## Drosophila melanogaster Mlp60A – Muscle LIM protein 1

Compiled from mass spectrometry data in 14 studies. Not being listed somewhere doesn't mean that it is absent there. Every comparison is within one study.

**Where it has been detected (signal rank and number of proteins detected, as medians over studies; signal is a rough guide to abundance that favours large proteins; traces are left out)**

  larva	rank 33 of 5100 (2 studies, 8 to 58)
  whole body	rank 120 of 3100 (3 studies, 24 to 530)
  head	rank 240 of 4600 (4 studies, 59 to 330)
  prepupa	rank 320 of 6900 (1 study)
  female reproductive tract	rank 170 of 1700 (1 study)
  male accessory gland	rank 420 of 1500 (1 study)
  flight muscle	rank 560 of 2200 (1 study)
  midgut	rank 1100 of 2400 (1 study)
  testis	rank 2100 of 5700 (1 study)

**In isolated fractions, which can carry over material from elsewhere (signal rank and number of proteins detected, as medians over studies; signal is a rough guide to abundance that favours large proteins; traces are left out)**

  brain, mitochondria	rank 560 of 2000 (1 study)

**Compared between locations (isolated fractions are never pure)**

  Drosophila melanogaster | jump muscle vs flight muscle | 12x lower (n=2)